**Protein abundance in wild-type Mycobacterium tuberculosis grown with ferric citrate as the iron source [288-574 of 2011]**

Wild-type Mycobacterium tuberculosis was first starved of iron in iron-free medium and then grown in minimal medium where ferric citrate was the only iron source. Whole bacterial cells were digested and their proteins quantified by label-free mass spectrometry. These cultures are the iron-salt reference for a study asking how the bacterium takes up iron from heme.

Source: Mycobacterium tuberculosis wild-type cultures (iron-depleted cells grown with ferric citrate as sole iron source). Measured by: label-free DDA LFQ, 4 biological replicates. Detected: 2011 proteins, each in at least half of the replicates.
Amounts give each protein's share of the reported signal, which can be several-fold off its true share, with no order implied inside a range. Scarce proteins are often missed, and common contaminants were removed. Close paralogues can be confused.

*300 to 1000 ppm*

| gene name | accession | protein |
| --- | --- | --- |
| accD6 | P9WQH5 | Biotin-dependent acetyl-/propionyl-coenzyme A carboxylase beta6 subunit |
| apeB | P9WHT1 | Probable M18 family aminopeptidase 2 |
| arcA | P9WQ05 | Arginine deiminase |
| argS | P9WFW5 | Arginine--tRNA ligase |
| atpC | P9WPV1 | ATP synthase epsilon chain |
| atpFH | P9WPV3 | ATP synthase subunit b-delta |
| bkdA | P9WIS3 | 3-methyl-2-oxobutanoate dehydrogenase subunit alpha |
| bkdB | P9WIS1 | 3-methyl-2-oxobutanoate dehydrogenase subunit beta |
| ceoB | I6XF25 | Trk system potassium uptake protein TrkA |
| chdC | P9WL45 | Coproheme decarboxylase |
| citA | P9WPD3 | Putative citrate synthase 2 |
| cspA | P9WP75 | Probable cold shock protein A |
| ctpC | P9WPT5 | Manganese-exporting P-type ATPase |
| ctpV | P9WPS3 | Probable copper-exporting P-type ATPase V |
| cysK1 | P9WP55 | O-acetylserine sulfhydrylase |
| cysK2 | Q79FV4 | S-sulfocysteine synthase |
| dapB | P9WP23 | 4-hydroxy-tetrahydrodipicolinate reductase |
| dapD | P9WP21 | 2,3,4,5-tetrahydropyridine-2,6-dicarboxylate N-succinyltransferase |
| dgt | P9WNY7 | Deoxyguanosinetriphosphate triphosphohydrolase-like protein |
| dut | P9WNS5 | Deoxyuridine 5'-triphosphate nucleotidohydrolase |
| echA1 | P96404 | Probable enoyl-CoA hydratase EchA1 (Enoyl hydrase) (Unsaturated acyl-CoA hydratase) (Crotonase) |
| echA6 | P9WNP1 | Probable enoyl-CoA hydratase EchA6 |
| espC | P9WJD7 | ESX-1 secretion-associated protein EspC |
| espR | P9WJB7 | Nucleoid-associated protein EspR |
| ethA | P9WNF9 | FAD-containing monooxygenase EthA |
| ettA | P9WQK3 | Energy-dependent translational throttle protein EttA |
| fadA6 | I6XHJ3 | Steroid 3-ketoacyl-CoA thiolase FadA6 |
| fadB4 | P95185 | Probable NADPH quinone oxidoreductase FadB4 (NADPH:quinone reductase) (Zeta-crystallin) |
| fadD28 | P9WQ59 | Long-chain-fatty-acid--AMP ligase FadD28 |
| fadE19 | I6Y0W5 | Possible acyl-CoA dehydrogenase FadE19 (MMGC) |
| fadE23 | P95186 | Probable acyl-CoA dehydrogenase FadE23 |
| fadE4 | P96414 | Probable acyl-CoA dehydrogenase FadE4 |
| fas | P95029 | Probable fatty acid synthase Fas (Fatty acid synthetase) |
| fecB | O53291 | Probable FEIII-dicitrate-binding periplasmic lipoprotein FecB |
| folB | P9WNC5 | Dihydroneopterin aldolase |
| folD | P9WG81 | Bifunctional protein FolD |
| fusA | P9WNM7 | Elongation factor G |
| gcvT | P9WN51 | Aminomethyltransferase |
| glyQS | P9WFV7 | Glycine--tRNA ligase |
| gmdA | P71790 | GDP-mannose 4,6-dehydratase |
| guaA | P9WMS7 | GMP synthase [glutamine-hydrolyzing] |
| guaB3 | P9WKI5 | Uncharacterized oxidoreductase Rv3410c |
| gyrA | P9WG47 | DNA gyrase subunit A |
| gyrB | P9WG45 | DNA gyrase subunit B |
| hisB | P9WML9 | Imidazoleglycerol-phosphate dehydratase |
| icd-1 | P9WKL1 | Isocitrate dehydrogenase [NADP] 1 |
| ilvX | O53554 | Putative acetolactate synthase large subunit IlvX |
| infC | P9WKJ9 | Translation initiation factor IF-3 |
| iniB | P9WJ97 | Isoniazid-induced protein IniB |
| ispG | P9WKG3 | 4-hydroxy-3-methylbut-2-en-1-yl diphosphate synthase (flavodoxin) |
| kdc | P9WG37 | Alpha-keto-acid decarboxylase |
| leuS | P9WFV1 | Leucine--tRNA ligase |
| mabA | P9WGT3 | 3-oxoacyl-[acyl-carrier-protein] reductase MabA |
| mak | O07177 | Maltokinase |
| manA | O05898 | Mannose-6-phosphate isomerase |
| map-1 | P9WK21 | Methionine aminopeptidase 1 |
| metB | P9WGB7 | Cystathionine gamma-synthase |
| metG | P9WFU5 | Methionine--tRNA ligase |
| mkl | P9WQL5 | Probable ribonucleotide transport ATP-binding protein mkl |
| mmsA | O53816 | Probable methylmalonate-semialdehyde dehydrogenase MmsA (Methylmalonic acid semialdehyde dehydrogenase) (MMSDH) |
| moxR2 | I6YGX9 | Probable methanol dehydrogenase transcriptional regulatory protein MoxR2 |
| mpt83 | P9WNF3 | Cell surface glycolipoprotein MPT83 |
| mraZ | P9WJN9 | Transcriptional regulator MraZ |
| msl3 | A0A089QRB9 | Mycolipanoate synthase |
| murE | P9WJL3 | UDP-N-acetylmuramoyl-L-alanyl-D-glutamate--2,6-diaminopimelate ligase |
| ndkA | P9WJH7 | Nucleoside diphosphate kinase |
| nuoE | P9WIV5 | NADH-quinone oxidoreductase subunit E |
| papA1 | P9WIK9 | 2'-acyl-2-O-sulfo-trehalose (hydroxy)phthioceranyltransferase PapA1 |
| pcnA | L7N672 | Probable poly(A) polymerase PcnA (Polynucleotide adenylyltransferase) (NTP polymerase) (RNA adenylating enzyme) (Poly(A) polymerase) |
| PE25 | I6X486 | PE-PGRS family protein PE25 |
| pfkA | P9WID7 | ATP-dependent 6-phosphofructokinase |
| pgk | P9WID1 | Phosphoglycerate kinase |
| pgl | P9WQP5 | 6-phosphogluconolactonase |
| pheA | P9WIC3 | Prephenate dehydratase |
| pknB | P9WI81 | Serine/threonine-protein kinase PknB |
| pks2 | P9WQE9 | Phthioceranic/hydroxyphthioceranic acid synthase |
| pntAa | P96832 | NAD(P) transhydrogenase subunit alpha part 1 |
| polA | P9WNU5 | DNA polymerase I |
| ppk | P9WHV9 | Polyphosphate kinase |
| ppsC | P96202 | Phenolphthiocerol/phthiocerol polyketide synthase subunit C |
| ppsE | P9WQE1 | Phenolphthiocerol/phthiocerol polyketide synthase subunit E |
| proS | P9WFT9 | Proline--tRNA ligase |
| prrA | P9WGM1 | Transcriptional regulatory protein PrrA |
| pup | P9WHN5 | Prokaryotic ubiquitin-like protein Pup |
| purH | P9WHM7 | Bifunctional purine biosynthesis protein PurH |
| qcrB | P9WP37 | Cytochrome bc1 complex cytochrome b subunit |
| qor | O53146 | Probable quinone reductase Qor (NADPH:quinone reductase) (Zeta-crystallin homolog protein) |
| rfbE | P72047 | Probable O-antigen/lipopolysaccharide transport ATP-binding protein ABC transporter RfbE |
| ribH | P9WHE9 | 6,7-dimethyl-8-ribityllumazine synthase |
| rmlC | P9WH11 | dTDP-4-dehydrorhamnose 3,5-epimerase |
| rplF | P9WH81 | Large ribosomal subunit protein uL6 |
| rplJ | P9WHE7 | Large ribosomal subunit protein uL10 |
| rplK | P9WHE5 | Large ribosomal subunit protein uL11 |
| rplO | P9WHD7 | Large ribosomal subunit protein uL15 |
| rplQ | P9WHD3 | Large ribosomal subunit protein bL17 |
| rplU | P9WHC3 | Large ribosomal subunit protein bL21 |
| rplY | P9WHB5 | Large ribosomal subunit protein bL25 |
| rpmA | P9WHB3 | Large ribosomal subunit protein bL27 |
| rpmG2 | P9WH95 | Large ribosomal subunit protein bL33B |
| rpsB | P9WH39 | Small ribosomal subunit protein uS2 |
| rpsE | P9WH33 | Small ribosomal subunit protein uS5 |
| rpsG | P9WH29 | Small ribosomal subunit protein uS7 |
| rpsJ | P9WH67 | Small ribosomal subunit protein uS10 |
| rpsM | P9WH61 | Small ribosomal subunit protein uS13 |
| rraA | P9WGY3 | Putative 4-hydroxy-4-methyl-2-oxoglutarate aldolase |
| Rv0088 | P9WM73 | Uncharacterized protein Rv0088 |
| Rv0315 | O07242 | Possible beta-1,3-glucanase |
| Rv0333 | O33273 | SnoaL-like domain-containing protein |
| Rv0504c | P9WFK3 | UPF0336 protein Rv0504c |
| Rv0546c | O06412 | Conserved protein |
| Rv0576 | O53773 | Probable transcriptional regulatory protein (Possibly ArsR-family) |
| Rv0634A | P9WKS5 | Uncharacterized protein Rv0634A |
| Rv0794c | I6Y4U4 | Probable oxidoreductase |
| Rv0795 | P9WKH5 | Insertion element IS6110 uncharacterized 12.0 kDa protein |
| Rv0801 | O06633 | Conserved protein |
| Rv0898c | P9WKP5 | Uncharacterized protein Rv0898c |
| Rv0925c | I6Y946 | Conserved protein |
| Rv0954 | P9WIR9 | 34 kDa antigenic protein homolog |
| Rv1006 | O05592 | Secreted protein |
| Rv1056 | O53404 | Conserved protein |
| Rv1096 | O53444 | Possible glycosyl hydrolase |
| Rv1264 | P9WMU9 | pH-sensitive adenylate cyclase Rv1264 |
| Rv1463 | O53154 | Probable conserved ATP-binding protein ABC transporter |
| Rv1488 | P9WPR9 | Uncharacterized protein Rv1488 |
| Rv1496 | P9WPZ1 | Probable GTPase Rv1496 |
| Rv1544 | Q10782 | Possible ketoacyl reductase |
| Rv1683 | O33185 | Possible bifunctional enzyme long-chain acyl-CoA synthase and lipase |
| Rv1771 | P9WIT3 | L-gulono-1,4-lactone dehydrogenase |
| Rv1829 | P9WLR5 | Uncharacterized protein Rv1829 |
| Rv1836c | P9WLQ9 | Uncharacterized protein Rv1836c |
| Rv2005c | P9WLN1 | Universal stress protein Rv2005c |
| Rv2226 | P9WLH9 | Uncharacterized protein Rv2226 |
| Rv2250A | L0TBY6 | Protein Rv2250A |
| Rv2258c | O53532 | S-adenosylmethionine-dependent methyltransferase Rv2258c |
| Rv2302 | P9WLD5 | Uncharacterized protein Rv2302 |
| Rv2314c | P71898 | Conserved protein |
| Rv2315c | P71897 | Conserved protein |
| Rv2345 | P9WFJ5 | UPF0603 protein Rv2345 |
| Rv2475c | I6Y9E8 | Conserved protein |
| Rv2694c | O07196 | Conserved protein |
| Rv2696c | I6XF31 | Conserved alanine and glycine and valine rich protein |
| Rv2699c | I6YA17 | dUTPase |
| Rv2721c | I6XF52 | Possible conserved transmembrane alanine and glycine rich protein |
| Rv2857c | I6Y1W3 | Probable short-chain type dehydrogenase/reductase |
| Rv2901c | P9WL27 | Uncharacterized protein Rv2901c |
| Rv3033 | I6YAY5 | DUF4333 domain-containing protein |
| Rv3099c | O05777 | Conserved protein |
| Rv3169 | O53319 | Conserved protein |
| Rv3292 | P9WL01 | 2-oxoadipate dioxygenase/decarboxylase |
| Rv3368c | O50397 | Possible oxidoreductase |
| Rv3400 | P9WKZ7 | Beta-phosphoglucomutase |
| Rv3688c | I6X831 | Conserved protein |
| sigA | P9WGI1 | RNA polymerase sigma factor SigA |
| sir | P9WJ03 | Sulfite reductase [ferredoxin] |
| TB18.5 | L7N657 | Conserved protein TB18.5 |
| tesB2 | I6X4S7 | Probable acyl-CoA thioesterase II TesB2 (TEII) |
| topA | P9WG49 | DNA topoisomerase 1 |
| trpA | P9WFY1 | Tryptophan synthase alpha chain |
| trpC | P9WFX7 | Indole-3-glycerol phosphate synthase |
| valS | P9WFS9 | Valine--tRNA ligase |

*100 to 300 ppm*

| symbol | protein id | description |
| --- | --- | --- |
| accA1 | P9WPQ3 | Biotin-dependent 3-methylcrotonyl-coenzyme A carboxylase alpha1 subunit |
| ahpE | P9WIE3 | Alkyl hydroperoxide reductase E |
| alaS | P9WFW7 | Alanine--tRNA ligase |
| aroA | P9WPY5 | 3-phosphoshikimate 1-carboxyvinyltransferase |
| aroC | P9WPY1 | Chorismate synthase |
| bcp | P9WIE1 | Putative peroxiredoxin Rv2521 |
| bkdC | O06159 | Dihydrolipoyllysine-residue acyltransferase component of branched-chain alpha-ketoacid dehydrogenase complex |
| cspB | I6WZM9 | Probable cold shock-like protein B CspB |
| def | P9WIJ3 | Peptide deformylase |
| dhmA1 | P9WMS3 | Haloalkane dehalogenase 1 |
| dnaJ1 | P9WNV9 | Chaperone protein DnaJ 1 |
| dsbF | I6XYM2 | Probable conserved lipoprotein DsbF |
| dyp | I6Y4U9 | Dye-decolorizing peroxidase |
| eis | P9WFK7 | N-acetyltransferase Eis |
| espK | P9WJC1 | ESX-1 secretion-associated protein EspK |
| espL | P9WJB9 | ESX-1 secretion-associated protein EspL |
| esxL | P9WNJ5 | ESAT-6-like protein EsxL |
| fadE7 | P95208 | Acyl-CoA dehydrogenase FadE7 |
| ffh | P9WGD7 | Signal recognition particle protein |
| fgd1 | P9WNE1 | F420-dependent glucose-6-phosphate dehydrogenase |
| folC | I6Y0R5 | Dihydrofolate synthase/folylpolyglutamate synthase |
| gabT | P9WQ79 | 4-aminobutyrate aminotransferase |
| gadB | I6YG46 | Glutamate decarboxylase |
| gcvP | P9WN53 | Probable glycine dehydrogenase (decarboxylating) |
| glnH | P96257 | Probable glutamine-binding lipoprotein GlnH (GLNBP) |
| gltB | P96218 | Glutamate synthase [NADPH] large chain |
| gpm2 | Q6MWZ7 | Acid phosphatase |
| gpmA | P9WIC9 | 2,3-bisphosphoglycerate-dependent phosphoglycerate mutase |
| hemB | P9WMP5 | Delta-aminolevulinic acid dehydratase |
| hisD | P9WNW9 | Histidinol dehydrogenase |
| hupB | P9WMK7 | DNA-binding protein HupB |
| ilvE | P9WQ75 | Branched-chain-amino-acid aminotransferase |
| infB | P9WKK1 | Translation initiation factor IF-2 |
| lppC | P9WFN3 | Putative lipoprotein LppC |
| lppM | O53505 | Protein LppM |
| lppO | P9WK71 | Putative lipoprotein LppO |
| lpqI | L7N6B0 | Beta-hexosaminidase LpqI |
| lpqO | I6X9E2 | Probable conserved lipoprotein LpqO |
| lpqY | P9WGU9 | Trehalose-binding lipoprotein LpqY |
| lprF | P9WK47 | Putative diacylated glycolipid transporter LprF |
| manB | L7N6A5 | Mannose-1-phosphate guanylyltransferase |
| metZ | P9WGB5 | O-succinylhomoserine sulfhydrylase |
| mmaA4 | Q79FX8 | Hydroxymycolate synthase MmaA4 |
| mmpS3 | P9WJT1 | Probable transport accessory protein MmpS3 |
| mobA | P9WJQ9 | Probable molybdenum cofactor guanylyltransferase |
| mpt70 | P9WNF5 | Immunogenic protein MPT70 |
| mrr | I6Y9K2 | Probable restriction system protein Mrr |
| nadA | P9WJK1 | Quinolinate synthase |
| nadE | P9WJJ3 | Glutamine-dependent NAD(+) synthetase |
| nlhH | P9WK87 | Carboxylesterase NlhH |
| nrdF2 | P9WH71 | Ribonucleoside-diphosphate reductase subunit beta nrdF2 |
| nuoD | P9WJH5 | NADH-quinone oxidoreductase subunit D |
| nuoG | P9WIV9 | NADH-quinone oxidoreductase subunit G |
| omt | O06551 | Probable O-methyltransferase Omt |
| otsA | P9WN11 | Trehalose-6-phosphate synthase |
| pdxH | P9WIJ1 | Pyridoxine 5'-phosphate oxidase |
| pgmA | I6Y2G3 | Probable phosphoglucomutase PgmA (Glucose phosphomutase) (PGM) |
| pks12 | I6XD69 | Mycoketide-CoA synthase |
| ppiB | P9WHW1 | Probable peptidyl-prolyl cis-trans isomerase B |
| prfB | P9WHG1 | Peptide chain release factor 2 |
| purA | P9WHN3 | Adenylosuccinate synthetase |
| purT | P95197 | Phosphoribosylglycinamide formyltransferase 2 |
| pyrC | P9WHL3 | Dihydroorotase |
| rho | P9WHF3 | Transcription termination factor Rho |
| rnj | P9WGZ9 | Ribonuclease J |
| rplB | P9WHA5 | Large ribosomal subunit protein uL2 |
| rplE | P9WH83 | Large ribosomal subunit protein uL5 |
| rplM | P9WHE1 | Large ribosomal subunit protein uL13 |
| rpmF | P9WH99 | Large ribosomal subunit protein bL32 |
| rpsL | P9WH63 | Small ribosomal subunit protein uS12 |
| Rv0078A | L7N686 | Nucleotidyl transferase AbiEii/AbiGii toxin family protein |
| Rv0144 | P96821 | Probable transcriptional regulatory protein (Possibly TetR-family) |
| Rv0216 | I6Y340 | Double hotdog hydratase |
| Rv0272c | P95229 | Alpha/beta hydrolase |
| Rv0274 | O53680 | Conserved protein |
| Rv0281 | P9WFI9 | Putative S-adenosyl-L-methionine-dependent methyltransferase Rv0281 |
| Rv0296c | Q6MX51 | Probable sulfatase |
| Rv0309 | O07236 | Possible conserved exported protein |
| Rv0398c | P95206 | Possible secreted protein |
| Rv0457c | O07178 | Probable peptidase |
| Rv0637 | P9WFJ9 | UPF0336 protein Rv0637 |
| Rv0786c | P71839 | Protein Rv0786c |
| Rv0813c | P9WFG9 | Peroxynitrite isomerase 2 |
| Rv1126c | O06578 | Conserved protein |
| Rv1211 | O05312 | Conserved protein |
| Rv1265 | P9WM49 | Uncharacterized protein Rv1265 |
| Rv1269c | P9WM45 | Protein Rv1269c |
| Rv1314c | P9WP99 | Corrinoid adenosyltransferase |
| Rv1461 | P9WFP7 | Iron-sulfur cluster assembly SufBD family protein Rv1461 |
| Rv1473 | O53164 | Probable macrolide-transport ATP-binding protein ABC transporter |
| Rv1769 | O06802 | Conserved protein |
| Rv1780 | O53931 | Conserved protein |
| Rv1871c | P95144 | Conserved protein |
| Rv1919c | O53961 | Conserved protein |
| Rv2030c | P9WLM1 | Uncharacterized protein Rv2030c |
| Rv2037c | L0TB61 | Conserved transmembrane protein |
| Rv2054 | O86353 | Conserved protein |
| Rv2251 | L0TBR2 | Possible flavoprotein |
| Rv2556c | P9WFP9 | UPF0047 protein Rv2556c |
| Rv2629 | P9WL63 | Uncharacterized protein Rv2629 |
| Rv2672 | P71969 | Possible secreted protease |
| Rv2675c | I6Y1G8 | Methyltransf_25 domain-containing protein |
| Rv2765 | I6XF92 | Probable alanine rich hydrolase |
| Rv2923c | P9WL19 | Uncharacterized protein Rv2923c |
| Rv2989 | O53238 | Probable transcriptional regulatory protein |
| Rv3050c | I6XG13 | Probable transcriptional regulatory protein (Probably AsnC-family) |
| Rv3369 | O50398 | Conserved protein |
| Rv3399 | P9WFH1 | Putative S-adenosyl-L-methionine-dependent methyltransferase Rv3399 |
| Rv3519 | O53564 | Acetoacetate decarboxylase |
| Rv3572 | I6X7P2 | Secreted protein |
| Rv3587c | O53572 | Probable conserved membrane protein |
| Rv3671c | P9WHR9 | Serine protease Rv3671c |
| Rv3755c | O86358 | Conserved protein |
| Rv3778c | P9WQ67 | Uncharacterized protein Rv3778c |
| sapM | O53361 | Phosphatidylinositol-3-phosphatase |
| secA1 | P9WGP5 | Protein translocase subunit SecA 1 |
| sigH | P9WGH9 | ECF RNA polymerase sigma factor SigH |
| sirR | I6Y1Q2 | Probable transcriptional repressor SirR |
| tatA | P9WGA1 | Sec-independent protein translocase protein TatA |
| thiC | P9WG79 | Phosphomethylpyrimidine synthase |
| thrS | P9WFT5 | Threonine--tRNA ligase |
| thyX | P9WG57 | Flavin-dependent thymidylate synthase |
| treS | P9WQ19 | Trehalose synthase/amylase TreS |
| trkA | P9WFZ3 | Trk system potassium uptake protein TrkA |
| umaA | Q6MX39 | S-adenosylmethionine-dependent methyltransferase UmaA |
| vapC10 | P9WFA7 | Ribonuclease VapC10 |
| zmp1 | I6X8R2 | Probable zinc metalloprotease Zmp1 |